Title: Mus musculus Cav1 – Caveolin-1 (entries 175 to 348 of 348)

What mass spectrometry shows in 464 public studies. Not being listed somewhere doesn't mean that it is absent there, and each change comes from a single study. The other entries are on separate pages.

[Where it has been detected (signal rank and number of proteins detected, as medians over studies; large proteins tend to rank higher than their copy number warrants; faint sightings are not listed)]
spermatocytes — rank 4700 of 7000 (1 study)

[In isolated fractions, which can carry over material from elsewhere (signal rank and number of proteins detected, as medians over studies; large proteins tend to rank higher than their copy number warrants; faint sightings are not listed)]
adipocytes, extracellular vesicles — rank 6 of 1800 (1 study)
brain microvessels, microvascular fragments — rank 14 of 9100 (1 study)
lung, insoluble fraction — rank 10 of 2000 (1 study)
gonadal white adipocytes, culture medium — rank 21 of 6900 (1 study)
lung, nuclear extract — rank 22 of 7400 (1 study)
small intestinal epithelial cells, membranes — rank 52 of 6400 (1 study)
tail tendon, high salt/SDS extract — rank 28 of 1100 (1 study)
E0771 LM2 cells, plasma membrane — rank 61 of 3300 (1 study)
tail tendon, soluble fraction — rank 74 of 2600 (1 study)
prostate dorsolateral lobe, extracellular matrix — rank 63 of 1200 (1 study)
brown adipocytes, mitochondria — rank 120 of 3200 (1 study)
lung, extracellular vesicles — rank 120 of 2600 (1 study)
mesothelial cells, membranes — rank 200 of 6000 (1 study)
sciatic nerve, myelin — rank 95 of 1000 (1 study)
blood serum, extracellular vesicles (Mus musculus with Leishmania infantum) — rank 54 of 280 (1 study)
testis, extracellular vesicles — rank 74 of 500 (1 study)
C2C12 cells, nucleus — rank 300 of 5800 (1 study)
brain endothelial cells, extracellular vesicles — rank 290 of 4900 (1 study)
heart, decellularized extracellular matrix — rank 220 of 2600 (1 study)
lung, integral membranes — rank 220 of 2200 (1 study)
heart, amyloid fibrils — rank 84 of 310 (1 study)
embryonic fibroblasts, membranes — rank 340 of 3700 (1 study)
bone marrow, membranes — rank 530 of 8900 (1 study)
dental epithelium, cytoplasm — rank 160 of 790 (1 study)
urinary bladder, integral membranes — rank 260 of 1800 (1 study)
skeletal muscle, insoluble fraction — rank 320 of 1800 (1 study)
hepatic stellate cells, membranes — rank 490 of 3900 (1 study)
heart, mitochondria — rank 350 of 2000 (3 studies, 170 to 590)
heart, membranes — rank 490 of 3800 (2 studies, 180 to 800)
dental epithelium, nucleus — rank 360 of 2000 (1 study)
3T3-J2 fibroblasts, culture medium — rank 270 of 1100 (1 study)
brown adipose tissue, mitochondria — rank 340 of 1300 (4 studies, 230 to 390)
kidney, nuclear extract — rank 820 of 7200 (1 study)
heart, integral membranes — rank 320 of 1100 (1 study)
small intestinal epithelial cells, cytosol — rank 720 of 4900 (1 study)
embryonic fibroblasts, chromatin gradient fraction 4 — rank 460 of 1900 (1 study)
skeletal muscle, soluble fraction — rank 590 of 3100 (1 study)
embryonic fibroblasts, chromatin gradient fraction 2 — rank 540 of 1900 (1 study)
dermal microvascular endothelial cells, extracellular vesicles — rank 730 of 3300 (1 study)
heart left ventricle, soluble fraction — rank 1000 of 5500 (1 study)
spleen, integral membranes — rank 660 of 2200 (1 study)
gastrocnemius muscle, soluble fraction — rank 1100 of 4300 (1 study)
C2C12 cells, cytoplasm — rank 1400 of 6900 (1 study)
spinal cord, insoluble fraction — rank 1100 of 3800 (1 study)
bone marrow, cytoplasm — rank 2200 of 8000 (1 study)

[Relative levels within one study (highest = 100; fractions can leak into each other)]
lung 100, skeletal muscle 47, heart 43, spleen 34, down to liver 22
kidney 100, brain 55, liver 40
intestinal smooth muscle 100, intestinal villus 22, intestinal crypt (Paneth cell-enriched) 10
lung 100
cultured microglia 100, microglia 85
kidney 100, brain 35, liver 26
gonadal adipose tissue 100, subcutaneous white adipose tissue 82, lung 63, stomach 21, down to bone marrow 1
sciatic nerve 100, dorsal root ganglion 44, paw skin 37, dorsal spinal cord 5
fractions of 4T1 cells: blebbisomes 100, motile vesicles 69, 2800 g pellet 64, large extracellular vesicles 24, down to small extracellular vesicles 16

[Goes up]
Compound 27 Elovl1 inhibitor (5 days) vs vehicle [cytoplasmic fraction of bone marrow cells from INR leukemic mice co-cultured with bone marrow endothelial cells]: 1.9x (n=3)
Compound 27 Elovl1 inhibitor (7 days) vs vehicle [membrane fraction of bone marrow cells from INR leukemic mice co-cultured with bone marrow endothelial cells]: 1.6x (n=3)
Psme3 siRNA vs control luciferase siRNA [mouse C2C12 myoblast cells]: 1.7x (n=2)
sorafenib vs DMSO [C2C12 mouse myotubes]: 1.8x (n=3)
epithelial Dhps deletion vs floxed control, both infected with Citrobacter rodentium [isolated colonic epithelial cells of mice]: 1.9x (n=3)
C. rodentium-attached vs non-attached cells, wild-type infection at 6 dpi [EpCAM+ colonic epithelial cells sorted from distal colon of C57BL/6 mice]: 3x (n=3)
C. rodentium-attached vs non-attached cells, CRM12 infection at 6 dpi [EpCAM+ colonic epithelial cells sorted from distal colon of C57BL/6 mice]: 3.3x (n=3)
lysolecithin lesion at 14 dpi vs no injection [corpus callosum of mice]: 1.5x (n=5)
Beng50 vs untreated, wild-type cells [cultured mouse cells with wild-type ZNG1]: 1.6x (n=4)
oxaliplatin (50 uM, 48 h) vs vehicle [cultured dorsal root ganglion explants of adult wild-type mice]: 1.7x (n=4)
CYLD-deficient vs wild-type, day 3 of reprogramming [mouse embryonic fibroblasts and early iPSC colonies during reprogramming with Yamanaka factors]: 2.1x (n=3)
CYLD-deficient vs wild-type, day 4 of reprogramming [mouse embryonic fibroblasts and early iPSC colonies during reprogramming with Yamanaka factors]: 1.5x (n=3)
Ctu1 knockout vs control, both DMSO [mouse EPP2 pancreatic cancer cells with doxycycline-induced Cas9]: 2.1x (n=5)
Elp3 knockout vs control, both DMSO [mouse EPP2 pancreatic cancer cells with doxycycline-induced Cas9]: 2.4x (n=5)
Ctu1 knockout vs control, both with 50 nM rapamycin [mouse EPP2 pancreatic cancer cells with doxycycline-induced Cas9]: 2.8x (n=5)
Elp3 knockout vs control, both with 50 nM rapamycin [mouse EPP2 pancreatic cancer cells with doxycycline-induced Cas9]: 2.9x (n=5); this study has 2 more such comparisons
muscle-specific Taz knockout vs wild type, both on high-fat diet with fish oil [gastrocnemius muscle of adult male mice]: 1.5x (n=4)
high-fat diet-induced obesity vs chow-fed control [inguinal white adipose tissue of adult male C57BL/6J mice]: 2.5x (n=5)
brigatinib vs DMSO [mouse lung tumor-derived cells expressing Eml4-Alk variant 1]: 4.9x (n=4)
lorlatinib vs DMSO [mouse lung tumor-derived cells expressing Eml4-Alk variant 3]: 2.2x (n=4)
Neisseria OMVs (50 µg/mL, 24 h) vs PBS [mouse macrophages in culture]: 5.3x (n=3)
day 21 vs day 7 of osteogenic differentiation [matrix vesicles isolated from extracellular matrix of MC3T3-E1 mouse osteoblast cultures]: 2.1x (n=3)
beta-cell Vps41 knockout vs floxed control [pancreatic islets of female mice]: 2.2x (n=3)
chronic hypoxia vs standard chow diet (normoxia) [right ventricle of adult mice]: 1.6x (n=4)
round spermatids vs late diplotene spermatocytes [sorted male germ cells from mouse testis]: quantified only in Round spermatids (n=3)
NHWD870 (4 mg/kg, 3 weeks) vs untreated [testis of six-week-old male C57 mice]: 1.3x (n=3)

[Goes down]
low-quality vs standard-quality feeder layer, medium at 6 h [conditioned medium of lethally irradiated mouse 3T3-J2 fibroblast feeder cells]: 7x (n=3)
low-quality vs standard-quality feeder layer, medium at 16 h [conditioned medium of lethally irradiated mouse 3T3-J2 fibroblast feeder cells]: 3.1x (n=3)
Lactobacillus reuteri lysate vs untreated, day 8 of differentiation [3T3-L1 adipocytes differentiated in culture]: 1.8x (n=4)
trametinib plus nintedanib (3 days) vs untreated [secreted proteins in concentrated culture supernatant of mouse 9091 pancreatic cancer cells]: 3.3x (n=3)
angiotensin II infusion vs saline [aorta segments of adult male Apoe-/- mice]: 1.5x (n=48)
high-fat diet vs regular chow diet, 6 months [aorta of Ldlr-deficient mice]: 2x (n=4)
Zbed6 knockout vs wild type [C2C12 mouse myoblast cells]: 2.2x
unstable plaque vs healthy plaque-free artery [carotid artery and aortic vessel segments of ApoE-/- C57BL/6J mice on a high-fat diet after tandem stenosis surgery]: 1.8x (n=8)
DSS colitis day 10 vs healthy [decellularized extracellular matrix of colon from mice]: 2.4x (n=5)
day 3 vs day 0 of reprogramming, wild-type [mouse embryonic fibroblasts and early iPSC colonies during reprogramming with Yamanaka factors]: 4.2x (n=3)
day 3 vs day 0 of reprogramming, CYLD-deficient [mouse embryonic fibroblasts and early iPSC colonies during reprogramming with Yamanaka factors]: 2.2x (n=3)
8 weeks high-fat diet vs 8 weeks regular chow [epididymal visceral white adipose tissue of mice]: 3.2x (n=5)
4 weeks high-fat diet then 4 weeks chow vs 8 weeks regular chow [epididymal visceral white adipose tissue of mice]: 3.6x (n=5)
medium from Atg7 knockout adipocytes vs medium from wild type adipocytes, both on high-fat diet [medium conditioned for 24 h by gonadal white adipose tissue adipocytes from high-fat-diet-fed mice]: 3.8x (n=4)
Ssbp1 knockout vs control [ultrapure mitochondria isolated from hearts of 17-week-old mice]: 1.5x (n=5)
heterozygous Chchd10 mutant knock-in vs wild type [heart tissue of mice]: 2.4x (n=4)
cardiac-specific Cox10 knockout vs wild type [heart of young mice]: 1.3x (n=5)
AAV wild-type Rbm20 vs PBS, in wild-type mice [hearts of mice]: 1.4x (n=4)
CMTR1 conditional knockout (Emx1-Cre) vs wild type [hippocampus of 10-week-old male mice]: 1.4x (n=4)
wild-type Citrobacter rodentium infection vs uninfected [intestinal epithelial cells isolated from the colon of mice]: 1.6x (n=2)
bleomycin-induced fibrosis at day 28 vs healthy day 0 [lung tissue of mice]: 1.7x (n=4)
bleomycin (21 days) vs PBS, in wild type [lung of adult C57BL/6J mice]: 1.7x (n=3)
APP NL-G-F knock-in vs wild type, 12 months old [CD11b-positive microglia isolated from cerebrum of mice]: 1.7x (n=3)
day 3 vs day 1 after plating, wild-type Erk1 [NIH3T3 mouse fibroblast stable clones expressing human Erk1]: 1.6x (n=3)
24 h 2D culture of primary hepatocytes vs whole liver [primary hepatocytes isolated from liver of adult male C57BL/6NTac mice and 2D-cultured vs liver of adult male C57BL/6NTac mice]: quantified only in Liver (n=8)
Oat knockout vs heterozygous [retina of Oat mutant mouse line]: 1.6x (n=4)
smooth muscle-specific LRP1 knockout vs wild type [superior mesenteric artery of 14-week-old mice]: 6x (n=4)
high-fat diet vs control diet [visceral white adipose tissue of adult male C57BL/6 mice]: 1.6x (n=6)

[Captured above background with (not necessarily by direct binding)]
astrocyte TurboID endfoot pull-down vs tdTomato control pull-down, both PBS-injected [streptavidin pull-downs of biotinylated proteins from isolated cortical blood vessels of adult mice with astrocyte-specific AAV expression]: 3x (n=3)
astrocyte TurboID endfoot pull-down vs tdTomato control pull-down, both LPS-injected [streptavidin pull-downs of biotinylated proteins from isolated cortical blood vessels of adult mice with astrocyte-specific AAV expression]: 2.7x (n=3)
FZD4-BioID pull-down vs GFP-BioID pull-down [streptavidin pull-downs of V5-FZD4-BioID from mouse bEnd.3 brain endothelial cells vs streptavidin pull-downs of GFP-BioID from mouse bEnd.3 brain endothelial cells]: 2.5x (n=2)
anti-MYT1L pull-down vs IgG control, in wild-type mice [immunoprecipitates from brain hemispheres of newborn (P0) mice]: 30x (n=3)
anti-MYT1L pull-down vs IgG control, in heterozygous Myt1l mutant mice [immunoprecipitates from brain hemispheres of newborn (P0) mice]: quantified only in HET MYT1L IP (n=3)
anti-MYT1L pull-down vs IgG control, in homozygous Myt1l mutant mice [immunoprecipitates from brain hemispheres of newborn (P0) mice]: 19x (n=3)
Twinkle-APEX2 vs empty vector [APEX2 proximity-labelling streptavidin pull-downs from mouse C2C12 myoblasts]: quantified only in Twinkle-APEX2 (n=3)
Caveolin1 pull-down vs IgG control [anti-Caveolin1 pull-downs from mouse cardiomyocyte cell culture vs anti-IgG pull-downs from mouse cardiomyocyte cell culture]: 15x (n=6)
TurboID pull-down vs general negative control [TurboID streptavidin pull-downs from mouse embryonic fibroblast cells]: 640x (n=5)
BACE1-BirA (24 h biotin) vs sham-transfected control (48 h biotin) [streptavidin pull-downs from mouse HT-22 hippocampal cells]: quantified only in BACE1-BirA 24 h (n=3)
BACE1-BirA (48 h biotin) vs sham-transfected control (48 h biotin) [streptavidin pull-downs from mouse HT-22 hippocampal cells]: quantified only in BACE1-BirA 48 h (n=3)
3XFLAG-YAP pull-down vs 3XFLAG-Ruby pull-down [anti-FLAG pull-downs from conditionally immortalized mouse podocytes (hsMPs) expressing 3XFLAG-tagged protein]: quantified only in YAP bait (n=5)
3XFLAG-TAZ pull-down vs 3XFLAG-Ruby pull-down [anti-FLAG pull-downs from conditionally immortalized mouse podocytes (hsMPs) expressing 3XFLAG-tagged protein]: quantified only in TAZ bait (n=5)
B2 SINE 5' fragment RNA pull-down vs biotin-only pull-down [sciatic nerve axoplasm of mice, pulled down with biotinylated RNA]: 4.1x (n=3)
B2 SINE 3' fragment RNA pull-down vs biotin-only pull-down [sciatic nerve axoplasm of mice, pulled down with biotinylated RNA]: 3.1x (n=3)

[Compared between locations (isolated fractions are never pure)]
MoVes vs small EVs [extracellular vesicles from mouse 4T1 breast cancer cells]: 4.6x higher (n=3)
MoVes vs large EVs [extracellular vesicles from mouse 4T1 breast cancer cells]: 2.5x higher (n=3)
brain capillary fraction vs whole brain lysate [Mus musculus]: 35x higher (n=4)
isolated brain endothelial cells vs full brain tissue [Mus musculus]: 41x higher (n=4)
GFP-positive interneurons vs GFP-negative cells, both from sham mice [Mus musculus]: 3.5x lower (n=6)
distal vs proximal colon epithelium [Mus musculus]: 2x higher (n=4)
dorsal spinal cord vs dorsal root ganglia [Mus musculus]: 8.7x lower (n=6)
crypt region (Paneth cell-enriched) vs smooth muscle [laser-capture microdissected regions of mouse small intestine]: 9.5x lower (n=3)
kidney vs brain [Mus musculus]: 1.8x higher (n=2)
kidney vs brain [Mus musculus]: 2.8x higher (n=2)
kidney vs liver, ZT4 [Mus musculus nuclear extract]: 12x higher (n=3)
kidney vs liver, ZT7 [Mus musculus nuclear extract]: 4.7x higher (n=3)
kidney vs liver, ZT10 [Mus musculus nuclear extract]: 2.7x higher (n=3)
left atrium vs left ventricle [heart tissue of mice]: 3.1x higher (n=3)
liver vs brain [Mus musculus]: 1.4x lower (n=2)
liver vs brain [Mus musculus]: 1.3x lower (n=2)
lung vs kidney [Mus musculus]: quantified only in lung (n=3)
lung vs liver, ZT7 [Mus musculus nuclear extract]: 220x higher (n=3)
lung vs liver, ZT10 [Mus musculus nuclear extract]: 180x higher (n=3)
mesangial cells vs endothelial cells [Mus musculus]: 21x lower (n=5)
sorted mast cells vs total peritoneal exudate cells [Mus musculus]: 6.1x lower (n=6)
podocytes vs endothelial cells [Mus musculus]: 6.1x lower (n=5)
outer nuclear layer vs photoreceptor segments, in control mice [Mus musculus]: 2.9x higher (n=6)
epithelial cell-enriched fraction vs whole jejunum tissue [Mus musculus]: 5.5x lower (n=9)
tendon vs muscle-tendon junction [soleus muscle of mice, dissected into parts]: 2.1x higher (n=4)

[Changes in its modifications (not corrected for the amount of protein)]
S2 phosphorylation (P49817): full-length Fgfr2 overexpression vs GFP [mouse NMuMG mammary epithelial cells stably expressing the indicated construct]: 1.7x higher (n=4)
S2 phosphorylation (P49817): Fgfr2 lacking exon 18 overexpression vs GFP [mouse NMuMG mammary epithelial cells stably expressing the indicated construct]: 1.5x higher (n=4)
S9 phosphorylation (P49817): insulin (100 nM, 10 min) vs no insulin, in control cells [mouse 3T3-L1 adipocytes differentiated in culture]: 1.8x lower (n=6)
S9 phosphorylation (P49817): insulin (100 nM, 10 min) vs no insulin, in MPQ-treated cells [mouse 3T3-L1 adipocytes differentiated in culture]: 1.7x lower (n=4)
S9 phosphorylation (P49817): dexamethasone vs untreated, both insulin-stimulated [mouse 3T3-L1 adipocytes differentiated in culture]: 1.9x higher (n=4)
S9 phosphorylation (P49817): antimycin A vs untreated, both insulin-stimulated [mouse 3T3-L1 adipocytes differentiated in culture]: 2x higher (n=4)
S9 phosphorylation (P49817): human ULK1 re-expression vs vector control, both starved in HBSS [ULK1/ULK2 double knockout mouse embryonic fibroblasts]: 1.6x lower (n=5)
Y14 phosphorylation (P49817): insulin stimulation vs no insulin, both untreated [3T3-L1 adipocytes differentiated in culture from fibroblasts]: quantified only in control insulin (n=4)
Y14 phosphorylation (P49817): insulin (100 nM, 10 min) vs no insulin, in control cells [mouse 3T3-L1 adipocytes differentiated in culture]: 3.3x higher (n=6)
Y14 phosphorylation (P49817): insulin (100 nM, 10 min) vs no insulin, in dexamethasone-treated cells [mouse 3T3-L1 adipocytes differentiated in culture]: 4.1x higher (n=4)
Y14 phosphorylation (P49817): insulin (100 nM, 10 min) vs no insulin, in MPQ-treated cells [mouse 3T3-L1 adipocytes differentiated in culture]: 4.2x higher (n=4)
Y14 phosphorylation (P49817): insulin (100 nM, 10 min) vs no insulin, in antimycin A-treated cells [mouse 3T3-L1 adipocytes differentiated in culture]: 2.7x higher (n=4); this study has 4 more such comparisons
Y14 phosphorylation (P49817): full-length Fgfr2 overexpression vs GFP [mouse NMuMG mammary epithelial cells stably expressing the indicated construct]: 3.7x higher (n=4)
Y14 phosphorylation (P49817): Fgfr2 lacking exon 18 overexpression vs GFP [mouse NMuMG mammary epithelial cells stably expressing the indicated construct]: 4.4x higher (n=4)
Y25 phosphorylation (P49817): insulin (100 nM, 10 min) vs no insulin, in control cells [mouse 3T3-L1 adipocytes differentiated in culture]: 9.1x higher (n=6)
Y25 phosphorylation (P49817): insulin (100 nM, 10 min) vs no insulin, in dexamethasone-treated cells [mouse 3T3-L1 adipocytes differentiated in culture]: 15x higher (n=4)
Y25 phosphorylation (P49817): insulin (100 nM, 10 min) vs no insulin, in MPQ-treated cells [mouse 3T3-L1 adipocytes differentiated in culture]: quantified only in MPQ insulin (n=4)
Y25 phosphorylation (P49817): dexamethasone vs untreated, both insulin-stimulated [mouse 3T3-L1 adipocytes differentiated in culture]: 3.6x higher (n=4)
Y42 phosphotyrosine (P49817): Fgfr2 lacking exon 18 vs full-length Fgfr2 [mouse NMuMG mammary epithelial cells stably expressing the indicated construct]: 2.8x lower (n=3)
Y6 phosphorylation (P49817): insulin stimulation vs no insulin, both untreated [3T3-L1 adipocytes differentiated in culture from fibroblasts]: quantified only in control insulin (n=4)
Y6 phosphorylation (P49817): insulin (100 nM, 10 min) vs no insulin, in dexamethasone-treated cells [mouse 3T3-L1 adipocytes differentiated in culture]: 9.7x higher (n=4)
Y6 phosphorylation (P49817): insulin (100 nM, 10 min) vs no insulin, in MPQ-treated cells [mouse 3T3-L1 adipocytes differentiated in culture]: quantified only in MPQ insulin (n=4)
Y6 phosphorylation (P49817): full-length Fgfr2 overexpression vs GFP [mouse NMuMG mammary epithelial cells stably expressing the indicated construct]: quantified only in Fgfr2-FL (n=4)
Y6 phosphorylation (P49817): Fgfr2 lacking exon 18 overexpression vs GFP [mouse NMuMG mammary epithelial cells stably expressing the indicated construct]: quantified only in Fgfr2-dE18 (n=4)
Y6 phosphotyrosine (P49817): Fgfr2 lacking exon 18 vs full-length Fgfr2 [mouse NMuMG mammary epithelial cells stably expressing the indicated construct]: 1.7x lower (n=3)